== Cricetulus griseus Vesicle-associated membrane protein-associated protein A (I79_016331) [G3HZ36] ==

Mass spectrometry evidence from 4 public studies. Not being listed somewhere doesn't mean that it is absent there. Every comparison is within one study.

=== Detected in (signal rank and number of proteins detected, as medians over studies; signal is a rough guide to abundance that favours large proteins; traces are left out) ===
• CHO-K1GS cells [no. 830 of 4700 (1 study)]
• CHO-K1 cells [no. 1500 of 3000 (3 studies, 240 to 1900)]

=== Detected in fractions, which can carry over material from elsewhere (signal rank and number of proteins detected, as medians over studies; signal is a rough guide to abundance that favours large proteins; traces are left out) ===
• CHO cells, subcellular fractions pooled [no. 860 of 4600 (1 study)]